Glycine max LOC100781710 (Phosphoenolpyruvate carboxykinase (ATP))

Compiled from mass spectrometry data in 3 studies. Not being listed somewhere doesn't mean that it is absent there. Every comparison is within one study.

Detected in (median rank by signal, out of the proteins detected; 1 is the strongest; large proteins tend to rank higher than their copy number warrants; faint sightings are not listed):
root — #1700 of 5500 (1 study)
radicle — #1600 of 3100 (1 study)
leaf — #5000 of 7200 (1 study)